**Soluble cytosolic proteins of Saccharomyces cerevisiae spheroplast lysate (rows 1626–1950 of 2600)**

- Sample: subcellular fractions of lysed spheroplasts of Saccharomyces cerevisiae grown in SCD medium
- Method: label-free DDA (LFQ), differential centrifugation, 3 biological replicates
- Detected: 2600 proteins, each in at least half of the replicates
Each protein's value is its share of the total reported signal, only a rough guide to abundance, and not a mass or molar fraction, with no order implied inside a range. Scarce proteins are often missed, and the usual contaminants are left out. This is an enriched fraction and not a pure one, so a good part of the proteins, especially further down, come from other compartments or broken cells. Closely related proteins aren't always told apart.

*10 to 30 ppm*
ABZ2 (Aminodeoxychorismate lyase): known location: cytoplasm; AIR1 (Protein AIR1): known location: cytoplasm and nucleus; APC1 (Anaphase-promoting complex subunit 1): known location: nucleus and cytoplasm; APM1 (AP-1 complex subunit mu-1-I): known location: cytoplasmic vesicle and clathrin-coated vesicle membrane; APM2 (Adaptin medium chain homolog APM2): known location: Golgi and early endosome membrane; ARP4 (Actin-related protein 4): known location: nucleus; ARP5 (Actin-related protein 5): known location: nucleus; ARP8 (Actin-like protein ARP8): known location: nucleus and cytoplasm; ASK1 (DASH complex subunit ASK1): known location: nucleus and cytoplasm; ATE1 (Arginyl-tRNA--protein transferase 1): known location: cytoplasm; ATG11 (Autophagy-related protein 11): known location: preautophagosomal structure membrane and vacuole; ATG19 (Autophagy-related protein 19): known location: preautophagosomal structure membrane; ATG20 (Autophagy-related protein 20): known location: endosome membrane and preautophagosomal structure membrane; ATG42 (Vacuolar serine-type carboxypeptidase ATG42): known location: vacuole; AVT7 (Vacuolar amino acid transporter 7): known location: vacuole; BCD1 (Box C/D snoRNA protein 1): known location: nucleus; BET3 (Trafficking protein particle complex subunit BET3): known location: Golgi and endoplasmic reticulum; BNI4 (Protein BNI4); BOI1 (BEM1-interacting protein 1): known location: bud and bud neck; BRF1 (Transcription factor IIIB 70 kDa subunit): known location: nucleus; BTS1 (Geranylgeranyl pyrophosphate synthase BTS1): known location: cytoplasm; BUD13 (Pre-mRNA-splicing factor CWC26): known location: cytoplasm and nucleus; BUD14 (Bud site selection protein 14); BUD16 (Putative pyridoxal kinase BUD16): known location: cytoplasm and nucleus; BUD3 (Bud site selection protein 3); BUD32 (EKC/KEOPS complex subunit BUD32): known location: cytoplasm and nucleus; BUD7 (Bud site selection protein 7): known location: Golgi; BUG1 (Binder of USO1 and GRH1 protein 1): known location: cytoplasm and Golgi; BUL1 (Ubiquitin ligase-binding protein BUL1): known location: cytoplasm; CAB3 (Coenzyme A biosynthesis protein 3): known location: cytoplasm.
CDC24 (Cell division control protein 24); CDC31 (Cell division control protein 31): known location: nucleus and cytoplasm; CDC36 (General negative regulator of transcription subunit 2): known location: cytoplasm and nucleus; CDC4 (Cell division control protein 4): known location: nucleus; CDC42 (Cell division control protein 42): known location: cell membrane; CDC7 (Cell division control protein 7); CDC8 (Thymidylate kinase); CDC9 (DNA ligase 1): known location: mitochondrion and nucleus; CDD1 (Cytidine deaminase); CFT1 (Protein CFT1): known location: nucleus; CLP1 (mRNA cleavage and polyadenylation factor CLP1): known location: nucleus; CMK1 (Calcium/calmodulin-dependent protein kinase I); COG1 (Conserved oligomeric Golgi complex subunit 1): known location: Golgi; COG2 (Conserved oligomeric Golgi complex subunit 2): known location: Golgi; COG8 (Conserved oligomeric Golgi complex subunit 8): known location: Golgi; COX17 (Cytochrome c oxidase copper chaperone): known location: mitochondrion; CRG1 (Probable S-adenosylmethionine-dependent methyltransferase CRG1): known location: cytoplasm; CRH1 (Congo red hypersensitive protein 1): known location: secreted and cell wall; CRM2 (Homeostatic regulator of DAG): known location: vacuole and mitochondrion; CTF8 (Chromosome transmission fidelity protein 8): known location: nucleus; CTK2 (CTD kinase subunit beta): known location: nucleus and nucleolus; CUZ1 (CDC48-associated ubiquitin-like/zinc finger protein 1): known location: cytoplasm and nucleus; CWC15 (Pre-mRNA-splicing factor CWC15): known location: nucleus; CWH41 (Mannosyl-oligosaccharide glucosidase): known location: endoplasmic reticulum; DAD3 (DASH complex subunit DAD3): known location: nucleus and cytoplasm; DBF2 (Cell cycle protein kinase DBF2): known location: cytoplasm and cytoskeleton; DBP6 (ATP-dependent RNA helicase DBP6): known location: nucleus and nucleolus; DCG1 (Protein DCG1); DCP1 (mRNA-decapping enzyme subunit 1): known location: cytoplasm and p-body; DCP2 (m7GpppN-mRNA hydrolase): known location: cytoplasm and p-body.
DIB1 (Spliceosomal protein DIB1): known location: nucleus; DMA1 (E3 ubiquitin-protein ligase DMA1): known location: cytoplasm; DMA2 (E3 ubiquitin-protein ligase DMA2): known location: cytoplasm; DML1 (Protein DML1): known location: cytoplasm and mitochondrion; DSD1 (D-serine dehydratase); DSS4 (Protein DSS4); DUG3 (Probable glutamine amidotransferase DUG3): known location: cytoplasm; DUN1 (DNA damage response protein kinase DUN1): known location: nucleus; EAF3 (Chromatin modification-related protein EAF3): known location: nucleus; EKI1 (Ethanolamine kinase): known location: cytoplasm; EMA19 (Efficient mitochondria targeting-associated protein 19): known location: endoplasmic reticulum; ERP2 (Protein ERP2): known location: endoplasmic reticulum; ERV14 (ER-derived vesicles protein ERV14): known location: endoplasmic reticulum and Golgi; ESC1 (Silent chromatin protein ESC1): known location: nucleus; EXO70 (Exocyst complex component EXO70): known location: cytoplasmic vesicle and secretory vesicle; FAF1 (Protein FAF1): known location: nucleus and nucleolus; FAL1 (ATP-dependent RNA helicase FAL1): known location: nucleus and nucleolus; FBP26 (Fructose-2,6-bisphosphatase); FHL1 (Pre-rRNA-processing protein FHL1): known location: nucleus; FOX2 (Peroxisomal hydratase-dehydrogenase-epimerase): known location: peroxisome; FPK1 (Flippase kinase 1): known location: cytoplasm and cell membrane; FRA1 (Putative Xaa-Pro aminopeptidase FRA1): known location: cytoplasm; FYV10 (GID complex subunit 9): known location: cytoplasm and nucleus; FYV7 (rRNA-processing protein FYV7): known location: nucleus and nucleolus; GAD1 (Glutamate decarboxylase); GGA1 (ADP-ribosylation factor-binding protein GGA1): known location: Golgi; GLN3 (Nitrogen regulatory protein GLN3): known location: nucleus; GLO4 (Hydroxyacylglutathione hydrolase, mitochondrial): known location: mitochondrion; GPH1 (Glycogen phosphorylase): known location: cytoplasm and cytosol; GPN2 (GPN-loop GTPase 2): known location: cytoplasm.
GRX8 (Glutaredoxin-8): known location: cytoplasm; GTR1 (GTP-binding protein GTR1): known location: vacuole; GTR2 (GTP-binding protein GTR2): known location: vacuole; GYL1 (Probable GTPase-activating protein GYL1): known location: cytoplasm and bud; HBN1 (Putative nitroreductase HBN1): known location: cytoplasm and nucleus; HEH2 (Inner nuclear membrane protein HEH2): known location: nucleus; HEL2 (E3 ubiquitin-protein ligase HEL2): known location: cytoplasm; HRT1 (RING-box protein HRT1): known location: cytoplasm and nucleus; HSF1 (Heat shock transcription factor): known location: nucleus; HSH155 (U2 snRNP component HSH155): known location: nucleus; HSL7 (Protein arginine N-methyltransferase HSL7): known location: bud neck; IMH1 (Golgin IMH1): known location: cytoplasm and Golgi; IMP2' (Sugar utilization regulatory protein IMP2); INM2 (Inositol monophosphatase 2); INO1 (Inositol-3-phosphate synthase): known location: cytoplasm; IOC4 (ISWI one complex protein 4): known location: nucleus; IRA2 (Inhibitory regulator protein IRA2): known location: cytoplasm; IRC21 (Increased recombination centers protein 21); IRC6 (Increased recombination centers protein 6); IRE1 (Serine/threonine-protein kinase/endoribonuclease IRE1): known location: endoplasmic reticulum; IST1 (Vacuolar protein sorting-associated protein IST1): known location: cytoplasm and endosome; ISW1 (ISWI chromatin-remodeling complex ATPase ISW1): known location: nucleus; ISW2 (ISWI chromatin-remodeling complex ATPase ISW2): known location: nucleus; KEL1 (Kelch repeat-containing protein 1); KIN28 (Serine/threonine-protein kinase KIN28): known location: nucleus; KRE9 (Cell wall synthesis protein KRE9): known location: secreted and cell wall; KSP1 (Serine/threonine-protein kinase KSP1): known location: nucleus; KSS1 (Mitogen-activated protein kinase KSS1): known location: nucleus and cytoplasm; KTD1 (Protein-toxin resistance protein KTD1): known location: vacuole and Golgi; KTR1 (Alpha-1,2 mannosyltransferase KTR1): known location: Golgi.
LAA1 (AP-1 accessory protein LAA1): known location: Golgi and cytoplasmic vesicle; LAS17 (Proline-rich protein LAS17); LCD1 (DNA damage checkpoint protein LCD1): known location: cytoplasm and nucleus; LEA1 (U2 small nuclear ribonucleoprotein A'): known location: nucleus; LGE1 (Transcriptional regulatory protein LGE1): known location: nucleus; LNP1 (Endoplasmic reticulum junction formation protein lunapark): known location: endoplasmic reticulum; LOT6 (NAD(P)H-dependent FMN reductase LOT6): known location: cytoplasm and nucleus; MAD1 (Spindle assembly checkpoint component MAD1): known location: nucleus; MAD2 (Mitotic spindle checkpoint component MAD2): known location: nucleus; MAF1 (Repressor of RNA polymerase III transcription MAF1): known location: cytoplasm and nucleus; MAG2 (E3 ubiquitin-protein ligase MAG2): known location: cytoplasm; MAK3 (N-alpha-acetyltransferase 30): known location: cytoplasm and nucleus; MAK32 (Protein MAK32); MED1 (Mediator of RNA polymerase II transcription subunit 1): known location: nucleus; MET8 (Siroheme biosynthesis protein MET8); MHF2 (Inner kinetochore subunit MHF2); MIG1 (Regulatory protein MIG1): known location: nucleus; MLF3 (Protein MLF3): known location: cytoplasm; MPH1 (ATP-dependent DNA helicase MPH1): known location: nucleus; MRN1 (RNA-binding protein MRN1): known location: cytoplasm; MTQ2 (eRF1 methyltransferase catalytic subunit MTQ2): known location: cytoplasm and nucleus; MYO4 (Myosin-4): known location: bud; NAM7 (ATP-dependent helicase NAM7): known location: cytoplasm; NAS2 (Probable 26S proteasome regulatory subunit p27); NDD1 (Nuclear division defective protein 1): known location: cytoplasm and nucleus; NMA2 (Nicotinamide/nicotinic acid mononucleotide adenylyltransferase 2): known location: nucleus; NOP8 (60S ribosome subunit biogenesis protein NOP8): known location: nucleus and nucleolus; NPL6 (Chromatin structure-remodeling complex subunit RSC7): known location: nucleus; NRK1 (Nicotinamide riboside kinase); NST1 (Stress response protein NST1): known location: cytoplasm.
NUP145 (Nucleoporin NUP145): known location: nucleus and nuclear pore complex; NUP60 (Nucleoporin NUP60): known location: nucleus and nuclear pore complex; NUP85 (Nucleoporin NUP85): known location: nucleus and nuclear pore complex; NUT1 (Mediator of RNA polymerase II transcription subunit 5): known location: nucleus; OCA4 (Protein OCA4); OCA5 (Oxidant-induced cell-cycle arrest protein 5): known location: cytoplasm; OCA6 (Putative tyrosine-protein phosphatase OCA6): known location: cytoplasm; OPI10 (Protein OPI10): known location: cytoplasm and nucleus; PAM1 (Protein PAM1); PAP2 (Poly(A) RNA polymerase protein 2): known location: nucleus; PAT1 (Deadenylation-dependent mRNA-decapping factor PAT1): known location: cytoplasm and nucleus; PBP4 (Protein PBP4): known location: cytoplasm and nucleus; PBS2 (MAP kinase kinase PBS2): known location: cytoplasm; PCL8 (PHO85 cyclin-8): known location: cytoplasm and nucleus; PDP3 (NuA3 HAT complex component PDP3): known location: nucleus and cytoplasm; PDS5 (Sister chromatid cohesion protein PDS5): known location: nucleus; PEA2 (Protein PEA2); PEP3 (Vacuolar membrane protein PEP3): known location: vacuole; PHO81 (Phosphate system positive regulatory protein PHO81): known location: cytoplasm and nucleus; PNG1 (Peptide-N(4)-(N-acetyl-beta-glucosaminyl)asparagine amidase): known location: cytoplasm and nucleus; POA1 (ADP-ribose 1''-phosphate phosphatase); POF1 (Nicotinamide mononucleotide adenylyltransferase): known location: cytoplasm and nucleus; POL12 (DNA polymerase alpha subunit B): known location: nucleus; POL3 (DNA polymerase delta catalytic subunit): known location: nucleus; POL31 (DNA polymerase delta small subunit): known location: nucleus; POP1 (Ribonucleases P/MRP protein subunit POP1): known location: cytoplasm and nucleus; POP5 (Ribonuclease P/MRP protein subunit POP5): known location: cytoplasm and nucleus; POP6 (Ribonucleases P/MRP protein subunit POP6): known location: nucleus; POP7 (Ribonucleases P/MRP protein subunit POP7): known location: nucleus; PPH3 (Serine/threonine-protein phosphatase 4 catalytic subunit): known location: cytoplasm and nucleus.
PPM1 (Leucine carboxyl methyltransferase 1); PRP4 (U4/U6 small nuclear ribonucleoprotein PRP4): known location: nucleus; PRP45 (Pre-mRNA-processing protein 45): known location: nucleus; PRP8 (Pre-mRNA-splicing factor 8): known location: nucleus; PSF2 (DNA replication complex GINS protein PSF2): known location: nucleus; PSY4 (Serine/threonine-protein phosphatase 4 regulatory subunit 2): known location: nucleus; PTA1 (Pre-tRNA-processing protein PTA1): known location: nucleus; PUF4 (Pumilio homology domain family member 4); PUS9 (tRNA pseudouridine(32) synthase, mitochondrial): known location: mitochondrion; RAD26 (DNA repair and recombination protein RAD26): known location: nucleus; RAD3 (General transcription and DNA repair factor IIH helicase subunit XPD/RAD3): known location: nucleus; RAM1 (Protein farnesyltransferase subunit beta): known location: cytoplasm; RAV1 (Regulator of V-ATPase in vacuolar membrane protein 1): known location: endomembrane system; RAX2 (Bud site selection protein RAX2): known location: cell membrane and bud neck; RDH54 (DNA repair and recombination protein RDH54): known location: nucleus; RDS3 (Pre-mRNA-splicing factor RDS3): known location: nucleus; REP1 (Partitioning protein REP1): known location: nucleus; REP2 (Partitioning protein REP2): known location: nucleus; REX3 (RNA exonuclease 3): known location: cytoplasm and nucleus; REX4 (RNA exonuclease 4): known location: nucleus; RGI1 (Respiratory growth induced protein 1): known location: cell membrane; RGR1 (Mediator of RNA polymerase II transcription subunit 14): known location: nucleus; RHB1 (GTP-binding protein RHB1): known location: cell membrane; RNA14 (mRNA 3'-end-processing protein RNA14): known location: nucleus and cytoplasm; RNA15 (mRNA 3'-end-processing protein RNA15): known location: nucleus; RNH201 (Ribonuclease H2 subunit A): known location: cytoplasm and nucleus; ROY1 (Non-SCF-type F-box protein ROY1): known location: cytoplasm and nucleus; RPA14 (DNA-directed RNA polymerase I subunit RPA14): known location: nucleus and nucleolus; RPC17 (DNA-directed RNA polymerase III subunit RPC9): known location: nucleus; RPC25 (DNA-directed RNA polymerase III subunit RPC8): known location: nucleus.
RPN14 (26S proteasome regulatory subunit RPN14): known location: cytoplasm and nucleus; RQC1 (Ribosome quality control complex subunit 1): known location: cytoplasm; RRD1 (Serine/threonine-protein phosphatase 2A activator 1): known location: cytoplasm and nucleus; RRP36 (rRNA biogenesis protein RRP36): known location: nucleus and nucleolus; RSC30 (Chromatin structure-remodeling complex protein RSC30): known location: nucleus; RSC9 (Chromatin structure-remodeling complex subunit RSC9): known location: nucleus; RTC3 (Restriction of telomere capping protein 3): known location: cytoplasm and nucleus; RTP1 (RNA polymerase II assembly factor RTP1): known location: cytoplasm; RTR1 (RNA polymerase II subunit B1 CTD phosphatase RTR1): known location: cytoplasm and nucleus; RTT107 (Regulator of Ty1 transposition protein 107): known location: nucleus; RXT2 (Transcriptional regulatory protein RXT2): known location: nucleus; SAN1 (Protein SAN1); SDC1 (COMPASS component SDC1): known location: nucleus; SDS3 (Transcriptional regulatory protein SDS3): known location: nucleus; SEC15 (Exocyst complex component SEC15): known location: cytoplasm and cell membrane; SEC5 (Exocyst complex component SEC5); SEC6 (Exocyst complex component SEC6): known location: cytoplasm; SEN15 (tRNA-splicing endonuclease subunit SEN15): known location: nucleus and endomembrane system; SFH1 (Chromatin structure-remodeling complex subunit SFH1): known location: nucleus; SGM1 (Protein SGM1): known location: Golgi; SHE3 (SWI5-dependent HO expression protein 3): known location: endoplasmic reticulum; SHE4 (SWI5-dependent HO expression protein 4): known location: cytoplasm; SIS2 (Phosphopantothenoylcysteine decarboxylase subunit SIS2): known location: nucleus and cytoplasm; SKY1 (Serine/threonine-protein kinase SKY1); SLM1 (Phosphatidylinositol 4,5-bisphosphate-binding protein SLM1): known location: cell membrane; SMB1 (Small nuclear ribonucleoprotein-associated protein B): known location: nucleus and cytoplasm; SML1 (Ribonucleotide reductase inhibitor protein SML1): known location: nucleus and cytoplasm; SMM1 (tRNA-dihydrouridine(20) synthase [NAD(P)+]): known location: cytoplasm and nucleus; SMX2 (Small nuclear ribonucleoprotein G): known location: nucleus and cytoplasm; SMX3 (Small nuclear ribonucleoprotein F): known location: nucleus and cytoplasm.
SNC1 (Synaptobrevin homolog 1): known location: endomembrane system; SNU114 (Pre-mRNA-splicing factor SNU114): known location: nucleus; SNU66 (66 kDa U4/U6.U5 small nuclear ribonucleoprotein component): known location: nucleus; SNX3 (Sorting nexin-3): known location: cytoplasm and Golgi; SNZ1 (Pyridoxal 5'-phosphate synthase subunit SNZ1); SOK1 (Protein SOK1): known location: nucleus; SOK2 (Protein SOK2): known location: nucleus; SPB4 (ATP-dependent rRNA helicase SPB4): known location: nucleus and nucleolus; SPT8 (SAGA complex subunit SPT8): known location: nucleus; SRB4 (Mediator of RNA polymerase II transcription subunit 17): known location: nucleus; SRB7 (Mediator of RNA polymerase II transcription subunit 21): known location: nucleus; SSF2 (Ribosome biogenesis protein SSF2): known location: nucleus and nucleolus; SSK2 (MAP kinase kinase kinase SSK2); SSL2 (General transcription and DNA repair factor IIH helicase/translocase subunit XPB/SSL2): known location: nucleus; SSO1 (Protein SSO1): known location: membrane; STE11 (Serine/threonine-protein kinase STE11); STE12 (Protein STE12): known location: nucleus; STF2 (ATPase-stabilizing factor 15 kDa protein): known location: mitochondrion and cytoplasm; STP22 (Suppressor protein STP22 of temperature-sensitive alpha-factor receptor and arginine permease): known location: cytoplasm and endosome; STU2 (Protein STU2): known location: cytoplasm and cytoskeleton; SWI3 (SWI/SNF complex subunit SWI3): known location: nucleus; SWI6 (Regulatory protein SWI6): known location: nucleus and cytoplasm; SWR1 (Helicase SWR1): known location: nucleus; TAD1 (tRNA-specific adenosine deaminase 1); TAF5 (SAGA complex/transcription factor TFIID complex subunit TAF5): known location: nucleus; TAF6 (SAGA complex/transcription factor TFIID complex subunit TAF6): known location: nucleus and cytoplasm; TAF9 (SAGA complex/transcription factor TFIID complex subunit TAF9): known location: nucleus; TFA2 (Transcription initiation factor IIE subunit beta): known location: nucleus; TFB1 (General transcription and DNA repair factor IIH subunit TFB1): known location: nucleus; TFB5 (General transcription and DNA repair factor IIH subunit TFB5): known location: nucleus.
TFS1 (Carboxypeptidase Y inhibitor): known location: cytoplasm; THI6 (Thiamine biosynthetic bifunctional enzyme); THO2 (THO complex subunit 2): known location: nucleus; TIM13 (Mitochondrial import inner membrane translocase subunit TIM13): known location: mitochondrion; TMT1 (Trans-aconitate 3-methyltransferase): known location: cytoplasm; TPT1 (tRNA 2'-phosphotransferase); TRM12 (tRNA wybutosine-synthesizing protein 2): known location: cytoplasm; TRM13 (tRNA:m(4)X modification enzyme TRM13): known location: cytoplasm and nucleus; TUB4 (Tubulin gamma chain): known location: cytoplasm and cytoskeleton; TY1A-PR1/TY1A-A/TY1A-DR4/… (Transposon Ty1-PR1 Gag polyprotein): known location: cytoplasm; TY2B-C (Transposon Ty2-C Gag-Pol polyprotein): known location: cytoplasm and nucleus; UBP3 (Ubiquitin carboxyl-terminal hydrolase 3); UBX7 (UBX domain-containing protein 7): known location: endoplasmic reticulum; UFO1 (Ubiquitin ligase complex F-box protein UFO1); UTP11 (U3 small nucleolar RNA-associated protein 11): known location: nucleus and nucleolus; UTP23 (rRNA-processing protein UTP23): known location: mitochondrion and nucleus; UTP30 (Ribosome biogenesis protein UTP30): known location: nucleus and nucleolus; UTP6 (U3 small nucleolar RNA-associated protein 6): known location: nucleus and nucleolus; VMA3 (V-type proton ATPase subunit c): known location: vacuole; VMS1 (tRNA endonuclease VMS1): known location: cytoplasm and mitochondrion; VPS13 (Intermembrane lipid transfer protein VPS13): known location: endosome membrane and mitochondrion; VPS21 (Vacuolar protein sorting-associated protein 21): known location: endosome membrane and mitochondrion; VPS25 (Vacuolar protein-sorting-associated protein 25): known location: cytoplasm and endosome membrane; VPS27 (Vacuolar protein sorting-associated protein 27): known location: endosome membrane; VPS28 (Vacuolar protein sorting-associated protein 28): known location: cytoplasm and endosome; VPS30 (Vacuolar protein sorting-associated protein 30): known location: endosome membrane and vacuole; VPS33 (Vacuolar protein sorting-associated protein 33): known location: vacuole; VPS35 (Vacuolar protein sorting-associated protein 35): known location: membrane; VPS5 (Vacuolar protein sorting-associated protein 5): known location: cytoplasm and Golgi; VTS1 (RNA-binding protein VTS1): known location: cytoplasm and cytosol.
WHI3 (Protein WHI3); WTM2 (Transcriptional modulator WTM2); XKS1 (Xylulose kinase): known location: cytoplasm; YAE1 (Protein YAE1): known location: cytoplasm and nucleus; YAP1802 (Clathrin coat assembly protein AP180B): known location: bud and bud neck; YER034W (Uncharacterized protein YER034W); YFH7 (ATP-dependent kinase YFH7); YGL082W (Uncharacterized protein YGL082W): known location: cytoplasm and nucleus; YHR127W (Uncharacterized protein YHR127W); YHR138C (Uncharacterized protein YHR138C); YIH1 (Protein IMPACT homolog): known location: cytoplasm and nucleus; YJR096W (Uncharacterized oxidoreductase YJR096W); YLR225C (Uncharacterized SVF1-like protein YLR225C): known location: cytoplasm; YLR283W (Uncharacterized protein YLR283W, mitochondrial): known location: mitochondrion; YMR130W (Uncharacterized protein YMR130W); YMR155W (Uncharacterized membrane protein YMR155W): known location: membrane; YNL050C (Uncharacterized protein YNL050C); YOR111W (dTTP/UTP pyrophosphatase): known location: cytoplasm; YPI1 (Type 1 phosphatases regulator YPI1): known location: nucleus; YPK2 (Serine/threonine-protein kinase YPK2/YKR2): known location: cytoplasm; YPL067C (Uncharacterized protein YPL067C): known location: cytoplasm; YPL245W (Uncharacterized protein YPL245W): known location: cytoplasm and nucleus; YPR127W (Putative pyridoxal reductase): known location: cytoplasm and nucleus; YPT7 (Ypt/Rab-type GTPase YPT7): known location: late endosome and vacuole; YSH1 (Endoribonuclease YSH1): known location: nucleus.